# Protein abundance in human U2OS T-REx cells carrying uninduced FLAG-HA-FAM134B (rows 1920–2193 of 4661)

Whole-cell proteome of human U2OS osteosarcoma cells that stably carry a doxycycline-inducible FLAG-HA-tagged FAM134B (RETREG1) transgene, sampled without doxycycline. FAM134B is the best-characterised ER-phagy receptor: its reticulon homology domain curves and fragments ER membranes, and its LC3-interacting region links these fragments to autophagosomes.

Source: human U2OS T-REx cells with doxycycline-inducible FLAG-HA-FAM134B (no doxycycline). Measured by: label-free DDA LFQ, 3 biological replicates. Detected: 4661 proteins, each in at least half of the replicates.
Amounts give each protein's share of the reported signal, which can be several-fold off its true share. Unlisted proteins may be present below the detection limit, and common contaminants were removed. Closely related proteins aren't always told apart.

| rank | gene name | protein name | amount (ppm) |
| --- | --- | --- | --- |
| 1920 | ECI2 | Enoyl-CoA delta isomerase 2 | 43 |
| 1921 | MRPL13 | Large ribosomal subunit protein uL13m | 43 |
| 1922 | HP1BP3 | Heterochromatin protein 1-binding protein 3 | 43 |
| 1923 | FTSJ3 | pre-rRNA 2'-O-ribose RNA methyltransferase FTSJ3 | 43 |
| 1924 | NFU1 | NFU1 iron-sulfur cluster scaffold homolog, mitochondrial | 43 |
| 1925 | VAT1L | Synaptic vesicle membrane protein VAT-1 homolog-like | 43 |
| 1926 | CRTAP | Cartilage-associated protein | 43 |
| 1927 | ATR | Serine/threonine-protein kinase ATR | 43 |
| 1928 | BAIAP2L1 | BAR/IMD domain-containing adapter protein 2-like 1 | 43 |
| 1929 | ISOC1 | Isochorismatase domain-containing protein 1 | 43 |
| 1930 | EPS8L2 | Epidermal growth factor receptor kinase substrate 8-like protein 2 | 43 |
| 1931 | QTRT1 | Queuine tRNA-ribosyltransferase catalytic subunit 1 | 43 |
| 1932 | UQCRFS1/UQCRFS1P1 | Cytochrome b-c1 complex subunit Rieske, mitochondrial | 43 |
| 1933 | ISG15 | Ubiquitin-like protein ISG15 | 42 |
| 1934 | CDK5RAP2 | CDK5 regulatory subunit-associated protein 2 | 42 |
| 1935 | NLE1 | Notchless protein homolog 1 | 42 |
| 1936 | ABCF2 | ATP-binding cassette sub-family F member 2 | 42 |
| 1937 | MRPS6 | Small ribosomal subunit protein bS6m | 42 |
| 1938 | PHPT1 | 14 kDa phosphohistidine phosphatase | 42 |
| 1939 | JMJD6 | Bifunctional arginine demethylase and lysyl-hydroxylase JMJD6 | 42 |
| 1940 | ARL8B | ADP-ribosylation factor-like protein 8B | 42 |
| 1941 | MRPS15 | Small ribosomal subunit protein uS15m | 42 |
| 1942 | EIF2AK2 | Interferon-induced, double-stranded RNA-activated protein kinase | 42 |
| 1943 | STAM | Signal transducing adapter molecule 1 | 42 |
| 1944 | TRAPPC3 | Trafficking protein particle complex subunit 3 | 42 |
| 1945 | EXOC5 | Exocyst complex component 5 | 42 |
| 1946 | ACTR10 | Actin-related protein 10 | 42 |
| 1947 | PICALM | Phosphatidylinositol-binding clathrin assembly protein | 42 |
| 1948 | ROCK1 | Rho-associated protein kinase 1 | 42 |
| 1949 | DRG2 | Developmentally-regulated GTP-binding protein 2 | 42 |
| 1950 | ATG7 | Ubiquitin-like modifier-activating enzyme ATG7 | 41 |
| 1951 | ELP1 | Elongator complex protein 1 | 41 |
| 1952 | SACM1L | Phosphatidylinositol-3-phosphatase SAC1 | 41 |
| 1953 | KIFBP | KIF-binding protein | 41 |
| 1954 | SART1 | U4/U6.U5 tri-snRNP-associated protein 1 | 41 |
| 1955 | MFN2 | Mitofusin-2 | 41 |
| 1956 | TNS1 | Tensin-1 | 41 |
| 1957 | MRPS28 | Small ribosomal subunit protein bS1m | 41 |
| 1958 | TUBB2A | Tubulin beta-2A chain | 41 |
| 1959 | ELP3 | Elongator complex protein 3 | 41 |
| 1960 | GXYLT1 | Glucoside xylosyltransferase 1 | 41 |
| 1961 | NRAS | GTPase NRas | 41 |
| 1962 | PRPF40A | Pre-mRNA-processing factor 40 homolog A | 41 |
| 1963 | STAU1 | Double-stranded RNA-binding protein Staufen homolog 1 | 41 |
| 1964 | HGH1 | Protein HGH1 homolog | 41 |
| 1965 | DNMBP | Dynamin-binding protein | 41 |
| 1966 | ABI1 | Abl interactor 1 | 41 |
| 1967 | POLD2 | DNA polymerase delta subunit 2 | 41 |
| 1968 | HNRNPH2 | Heterogeneous nuclear ribonucleoprotein H2 | 41 |
| 1969 | EDC3 | Enhancer of mRNA-decapping protein 3 | 40 |
| 1970 | MRPL46 | Large ribosomal subunit protein mL46 | 40 |
| 1971 | IMPDH1 | Inosine-5'-monophosphate dehydrogenase 1 | 40 |
| 1972 | ATP6V1H | V-type proton ATPase subunit H | 40 |
| 1973 | MRPL22 | Large ribosomal subunit protein uL22m | 40 |
| 1974 | SMG8 | Nonsense-mediated mRNA decay factor SMG8 | 40 |
| 1975 | NDUFA6 | NADH dehydrogenase [ubiquinone] 1 alpha subcomplex subunit 6 | 40 |
| 1976 | GTF3C4 | General transcription factor 3C polypeptide 4 | 40 |
| 1977 | GIGYF2 | GRB10-interacting GYF protein 2 | 40 |
| 1978 | HSP90AB4P | Putative heat shock protein HSP 90-beta 4 | 40 |
| 1979 | NUDT2 | Bis(5'-nucleosyl)-tetraphosphatase [asymmetrical] | 40 |
| 1980 | HTATSF1 | 17S U2 SnRNP complex component HTATSF1 | 40 |
| 1981 | DTX3L | E3 ubiquitin-protein ligase DTX3L | 40 |
| 1982 | SMARCE1 | SWI/SNF-related matrix-associated actin-dependent regulator of chromatin subfamily E member 1 | 40 |
| 1983 | HDGFL2 | Hepatoma-derived growth factor-related protein 2 | 40 |
| 1984 | MAPK3 | Mitogen-activated protein kinase 3 | 40 |
| 1985 | MVK | Mevalonate kinase | 40 |
| 1986 | BICD2 | Protein bicaudal D homolog 2 | 40 |
| 1987 | AUP1 | Lipid droplet-regulating VLDL assembly factor AUP1 | 40 |
| 1988 | MRPL43 | Large ribosomal subunit protein mL43 | 40 |
| 1989 | GSTK1 | Glutathione S-transferase kappa 1 | 40 |
| 1990 | MRPL53 | Large ribosomal subunit protein mL53 | 40 |
| 1991 | SPRYD4 | SPRY domain-containing protein 4 | 40 |
| 1992 | LSM6 | U6 snRNA-associated Sm-like protein LSm6 | 39 |
| 1993 | MTR | Methionine synthase | 39 |
| 1994 | ACAA1 | 3-ketoacyl-CoA thiolase, peroxisomal | 39 |
| 1995 | RAB8A | Ras-related protein Rab-8A | 39 |
| 1996 | PRCP | Lysosomal Pro-X carboxypeptidase | 39 |
| 1997 | GINS2 | DNA replication complex GINS protein PSF2 | 39 |
| 1998 | SMTN | Smoothelin | 39 |
| 1999 | NTMT1 | N-terminal Xaa-Pro-Lys N-methyltransferase 1 | 39 |
| 2000 | P4HA1 | Prolyl 4-hydroxylase subunit alpha-1 | 39 |
| 2001 | SCARB2 | Lysosome membrane protein 2 | 39 |
| 2002 | NUP50 | Nuclear pore complex protein Nup50 | 39 |
| 2003 | ITGA2 | Integrin alpha-2 | 39 |
| 2004 | CDC123 | Translation initiation factor eIF2 assembly protein | 39 |
| 2005 | APAF1 | Apoptotic protease-activating factor 1 | 39 |
| 2006 | POLA2 | DNA polymerase alpha subunit B | 39 |
| 2007 | SYMPK | Symplekin | 39 |
| 2008 | LLGL1 | Lethal(2) giant larvae protein homolog 1 | 39 |
| 2009 | HK2 | Hexokinase-2 | 39 |
| 2010 | MRPL24 | Large ribosomal subunit protein uL24m | 39 |
| 2011 | PDLIM2 | PDZ and LIM domain protein 2 | 39 |
| 2012 | GAPVD1 | GTPase-activating protein and VPS9 domain-containing protein 1 | 39 |
| 2013 | TYW3 | tRNA wybutosine-synthesizing protein 3 homolog | 39 |
| 2014 | PRKACA | cAMP-dependent protein kinase catalytic subunit alpha | 39 |
| 2015 | MAP3K20 | Mitogen-activated protein kinase kinase kinase 20 | 39 |
| 2016 | HSD17B11 | Estradiol 17-beta-dehydrogenase 11 | 38 |
| 2017 | POGLUT3 | Protein O-glucosyltransferase 3 | 38 |
| 2018 | UBL5 | Ubiquitin-like protein 5 | 38 |
| 2019 | SLC12A2 | Solute carrier family 12 member 2 | 38 |
| 2020 | RTF2 | Replication termination factor 2 | 38 |
| 2021 | TNPO3 | Transportin-3 | 38 |
| 2022 | GIPC1 | PDZ domain-containing protein GIPC1 | 38 |
| 2023 | DHRS4/DHRS4L1 | Dehydrogenase/reductase SDR family member 4 | 38 |
| 2024 | PISD | Phosphatidylserine decarboxylase proenzyme, mitochondrial | 38 |
| 2025 | EXOSC4 | Exosome complex component RRP41 | 38 |
| 2026 | NENF | Neudesin | 38 |
| 2027 | SMAD5/SMAD1 | Mothers against decapentaplegic homolog 5 | 38 |
| 2028 | PKN2 | Serine/threonine-protein kinase N2 | 38 |
| 2029 | FADD | FAS-associated death domain protein | 38 |
| 2030 | GIT1 | ARF GTPase-activating protein GIT1 | 38 |
| 2031 | MRPS17 | Small ribosomal subunit protein uS17m | 38 |
| 2032 | YAP1 | Transcriptional coactivator YAP1 | 37 |
| 2033 | BRCC3 | Lys-63-specific deubiquitinase BRCC36 | 37 |
| 2034 | RBM22 | Pre-mRNA-splicing factor RBM22 | 37 |
| 2035 | WDR6 | tRNA (34-2'-O)-methyltransferase regulator WDR6 | 37 |
| 2036 | PPP4R2 | Serine/threonine-protein phosphatase 4 regulatory subunit 2 | 37 |
| 2037 | DPYSL5 | Dihydropyrimidinase-related protein 5 | 37 |
| 2038 | POLR2A | DNA-directed RNA polymerase II subunit RPB1 | 37 |
| 2039 | HLTF | Helicase-like transcription factor | 37 |
| 2040 | C12orf57 | Protein C10 | 37 |
| 2041 | CLPTM1 | Putative lipid scramblase CLPTM1 | 37 |
| 2042 | CLASP2 | CLIP-associating protein 2 | 37 |
| 2043 | MLLT11 | Protein AF1q | 37 |
| 2044 | DNAJB4 | DnaJ homolog subfamily B member 4 | 37 |
| 2045 | STRN3 | Striatin-3 | 37 |
| 2046 | PPP6R3 | Serine/threonine-protein phosphatase 6 regulatory subunit 3 | 37 |
| 2047 | RABEP1 | Rab GTPase-binding effector protein 1 | 37 |
| 2048 | NOB1 | RNA-binding protein NOB1 | 37 |
| 2049 | EPHX1 | Epoxide hydrolase 1 | 37 |
| 2050 | BYSL | Bystin | 37 |
| 2051 | COASY | Bifunctional coenzyme A synthase | 37 |
| 2052 | PPP1R8 | Nuclear inhibitor of protein phosphatase 1 | 37 |
| 2053 | MAP2K4 | Dual specificity mitogen-activated protein kinase kinase 4 | 37 |
| 2054 | RIN1 | Ras and Rab interactor 1 | 37 |
| 2055 | FTH1 | Ferritin heavy chain | 37 |
| 2056 | C9orf78 | Splicing factor C9orf78 | 37 |
| 2057 | MAPK14 | Mitogen-activated protein kinase 14 | 37 |
| 2058 | DYNLT1 | Dynein light chain Tctex-type 1 | 37 |
| 2059 | STT3B | Dolichyl-diphosphooligosaccharide--protein glycosyltransferase subunit STT3B | 37 |
| 2060 | SLC25A1 | Tricarboxylate transport protein, mitochondrial | 37 |
| 2061 | KIF15 | Kinesin-like protein KIF15 | 37 |
| 2062 | GNE | Bifunctional UDP-N-acetylglucosamine 2-epimerase/N-acetylmannosamine kinase | 36 |
| 2063 | MRPS30 | Large ribosomal subunit protein mL65 | 36 |
| 2064 | FANCI | Fanconi anemia group I protein | 36 |
| 2065 | CUL3 | Cullin-3 | 36 |
| 2066 | NOP58 | Nucleolar protein 58 | 36 |
| 2067 | PRMT3 | Protein arginine N-methyltransferase 3 | 36 |
| 2068 | BROX | BRO1 domain-containing protein BROX | 36 |
| 2069 | COX6C | Cytochrome c oxidase subunit 6C | 36 |
| 2070 | RBM17 | Splicing factor 45 | 36 |
| 2071 | CPSF1 | Cleavage and polyadenylation specificity factor subunit 1 | 36 |
| 2072 | FAM162A | Protein FAM162A | 36 |
| 2073 | DHX36 | ATP-dependent DNA/RNA helicase DHX36 | 36 |
| 2074 | NELFB | Negative elongation factor B | 36 |
| 2075 | GTF2I | General transcription factor II-I | 36 |
| 2076 | ITGB5 | Integrin beta-5 | 36 |
| 2077 | PURB | Transcriptional regulator protein Pur-beta | 36 |
| 2078 | PVR | Poliovirus receptor | 36 |
| 2079 | BTAF1 | TATA-binding protein-associated factor 172 | 36 |
| 2080 | POLE3 | DNA polymerase epsilon subunit 3 | 36 |
| 2081 | SRSF5 | Serine/arginine-rich splicing factor 5 | 36 |
| 2082 | UBE2G2 | Ubiquitin-conjugating enzyme E2 G2 | 36 |
| 2083 | UBE3A | Ubiquitin-protein ligase E3A | 36 |
| 2084 | METTL3 | N(6)-adenosine-methyltransferase catalytic subunit METTL3 | 36 |
| 2085 | SNX27 | Sorting nexin-27 | 36 |
| 2086 | CHD1L | Chromodomain-helicase-DNA-binding protein 1-like | 36 |
| 2087 | ACAD9 | Complex I assembly factor ACAD9, mitochondrial | 36 |
| 2088 | NUP107 | Nuclear pore complex protein Nup107 | 36 |
| 2089 | CDK4 | Cyclin-dependent kinase 4 | 36 |
| 2090 | TCP11L1 | T-complex protein 11-like protein 1 | 36 |
| 2091 | FIS1 | Mitochondrial fission 1 protein | 36 |
| 2092 | EXOSC9 | Exosome complex component RRP45 | 36 |
| 2093 | PIP5K1A | Phosphatidylinositol 4-phosphate 5-kinase type-1 alpha | 36 |
| 2094 | GTF2B | Transcription initiation factor IIB | 36 |
| 2095 | DKC1 | H/ACA ribonucleoprotein complex subunit DKC1 | 36 |
| 2096 | ATP5PF | ATP synthase peripheral stalk subunit F6, mitochondrial | 35 |
| 2097 | ERI3 | ERI1 exoribonuclease 3 | 35 |
| 2098 | HOOK3 | Protein Hook homolog 3 | 35 |
| 2099 | NIP7 | 60S ribosome subunit biogenesis protein NIP7 homolog | 35 |
| 2100 | PUS1 | Pseudouridylate synthase 1 homolog | 35 |
| 2101 | USP22 | Ubiquitin carboxyl-terminal hydrolase 22 | 35 |
| 2102 | UBE2V2 | Ubiquitin-conjugating enzyme E2 variant 2 | 35 |
| 2103 | USP39 | Ubiquitin carboxyl-terminal hydrolase 39 | 35 |
| 2104 | CT45A2/CT45A9/CT45A8/… | Cancer/testis antigen family 45 member A2 | 35 |
| 2105 | FAHD1 | Oxaloacetate tautomerase FAHD1, mitochondrial | 35 |
| 2106 | FAM210A | Protein FAM210A | 35 |
| 2107 | DOCK7 | Dedicator of cytokinesis protein 7 | 35 |
| 2108 | SIN3A | Paired amphipathic helix protein Sin3a | 35 |
| 2109 | ARHGEF7 | Rho guanine nucleotide exchange factor 7 | 35 |
| 2110 | GAN | Gigaxonin | 35 |
| 2111 | OSBPL11 | Oxysterol-binding protein-related protein 11 | 35 |
| 2112 | LSM4 | U6 snRNA-associated Sm-like protein LSm4 | 35 |
| 2113 | MRPL44 | Large ribosomal subunit protein mL44 | 35 |
| 2114 | SF3B6 | Splicing factor 3B subunit 6 | 34 |
| 2115 | EXOC4 | Exocyst complex component 4 | 34 |
| 2116 | DHFR | Dihydrofolate reductase | 34 |
| 2117 | GEMIN4 | Gem-associated protein 4 | 34 |
| 2118 | NDUFA5 | NADH dehydrogenase [ubiquinone] 1 alpha subcomplex subunit 5 | 34 |
| 2119 | HMBS | Porphobilinogen deaminase | 34 |
| 2120 | MED20 | Mediator of RNA polymerase II transcription subunit 20 | 34 |
| 2121 | CDK9 | Cyclin-dependent kinase 9 | 34 |
| 2122 | PPCS | Phosphopantothenate--cysteine ligase | 34 |
| 2123 | PLP2 | Proteolipid protein 2 | 34 |
| 2124 | DNAJA4 | DnaJ homolog subfamily A member 4 | 34 |
| 2125 | EMC2 | ER membrane protein complex subunit 2 | 34 |
| 2126 | CSK | Tyrosine-protein kinase CSK | 34 |
| 2127 | RBM14 | RNA-binding protein 14 | 34 |
| 2128 | HERC4 | Probable E3 ubiquitin-protein ligase HERC4 | 34 |
| 2129 | PCK2 | Phosphoenolpyruvate carboxykinase [GTP], mitochondrial | 34 |
| 2130 | BCAS2 | Pre-mRNA-splicing factor SPF27 | 34 |
| 2131 | PLRG1 | Pleiotropic regulator 1 | 34 |
| 2132 | MARK2 | Serine/threonine-protein kinase MARK2 | 34 |
| 2133 | UFL1 | E3 UFM1-protein ligase 1 | 34 |
| 2134 | ABCD3 | ATP-binding cassette sub-family D member 3 | 34 |
| 2135 | IPO8 | Importin-8 | 34 |
| 2136 | RPL39P5/RPL39 | Putative ribosomal protein eL39-like 5 | 34 |
| 2137 | ELP2 | Elongator complex protein 2 | 34 |
| 2138 | MRPS25 | Small ribosomal subunit protein mS25 | 34 |
| 2139 | SRXN1 | Sulfiredoxin-1 | 34 |
| 2140 | CAPRIN1 | Caprin-1 | 34 |
| 2141 | SLC35A4 | SLC35A4 upstream open reading frame protein | 34 |
| 2142 | NES | Nestin | 34 |
| 2143 | SLC25A10 | Mitochondrial dicarboxylate carrier | 34 |
| 2144 | LAMTOR5 | Ragulator complex protein LAMTOR5 | 34 |
| 2145 | PTPRF | Receptor-type tyrosine-protein phosphatase F | 34 |
| 2146 | MRPL50 | Large ribosomal subunit protein mL50 | 33 |
| 2147 | GPN1 | GPN-loop GTPase 1 | 33 |
| 2148 | CFDP1 | Craniofacial development protein 1 | 33 |
| 2149 | UPP1 | Uridine phosphorylase 1 | 33 |
| 2150 | DHX29 | ATP-dependent RNA helicase DHX29 | 33 |
| 2151 | DAZAP1 | DAZ-associated protein 1 | 33 |
| 2152 | CTSC | Dipeptidyl peptidase 1 | 33 |
| 2153 | RACGAP1 | Rac GTPase-activating protein 1 | 33 |
| 2154 | TP53RK | EKC/KEOPS complex subunit TP53RK | 33 |
| 2155 | GNPDA2 | Glucosamine-6-phosphate deaminase 2 | 33 |
| 2156 | KIF2A | Kinesin-like protein KIF2A | 33 |
| 2157 | PWP1 | Periodic tryptophan protein 1 homolog | 33 |
| 2158 | SH3GLB2 | Endophilin-B2 | 33 |
| 2159 | SNRPA | U1 small nuclear ribonucleoprotein A | 33 |
| 2160 | ARHGAP29 | Rho GTPase-activating protein 29 | 33 |
| 2161 | TBC1D15 | TBC1 domain family member 15 | 33 |
| 2162 | DCK | Deoxycytidine kinase | 33 |
| 2163 | ARHGEF2 | Rho guanine nucleotide exchange factor 2 | 33 |
| 2164 | PI4K2A | Phosphatidylinositol 4-kinase type 2-alpha | 33 |
| 2165 | MEPCE | 7SK snRNA methylphosphate capping enzyme | 33 |
| 2166 | PIH1D1 | PIH1 domain-containing protein 1 | 33 |
| 2167 | GTF3C5 | General transcription factor 3C polypeptide 5 | 33 |
| 2168 | PLEKHA5 | Pleckstrin homology domain-containing family A member 5 | 33 |
| 2169 | GTF2F1 | General transcription factor IIF subunit 1 | 33 |
| 2170 | CHERP | Calcium homeostasis endoplasmic reticulum protein | 33 |
| 2171 | PEX14 | Peroxisomal membrane protein PEX14 | 32 |
| 2172 | RRAS2 | Ras-related protein R-Ras2 | 32 |
| 2173 | PHLDB1 | Pleckstrin homology-like domain family B member 1 | 32 |
| 2174 | ABRAXAS2 | BRISC complex subunit Abraxas 2 | 32 |
| 2175 | TBC1D4 | TBC1 domain family member 4 | 32 |
| 2176 | HECTD1 | E3 ubiquitin-protein ligase HECTD1 | 32 |
| 2177 | PPIL1 | Peptidyl-prolyl cis-trans isomerase-like 1 | 32 |
| 2178 | TOR1B | Torsin-1B | 32 |
| 2179 | LARS2 | Leucine--tRNA ligase, mitochondrial | 32 |
| 2180 | ARMC1 | Armadillo repeat-containing protein 1 | 32 |
| 2181 | PDS5B | Sister chromatid cohesion protein PDS5 homolog B | 32 |
| 2182 | PLS1 | Plastin-1 | 32 |
| 2183 | USP24 | Ubiquitin carboxyl-terminal hydrolase 24 | 32 |
| 2184 | STAMBP | STAM-binding protein | 32 |
| 2185 | H1-2 | Histone H1.2 | 32 |
| 2186 | URM1 | Ubiquitin-related modifier 1 | 32 |
| 2187 | MRPS10 | Small ribosomal subunit protein uS10m | 32 |
| 2188 | PABPN1/BCL2L2 | Polyadenylate-binding protein 2 | 32 |
| 2189 | RAD23A | UV excision repair protein RAD23 homolog A | 32 |
| 2190 | TRIM33 | E3 ubiquitin-protein ligase TRIM33 | 32 |
| 2191 | PFKFB2 | 6-phosphofructo-2-kinase/fructose-2,6-bisphosphatase 2 | 32 |
| 2192 | KPNA1 | Importin subunit alpha-5 | 32 |
| 2193 | MOV10 | Helicase MOV-10 | 32 |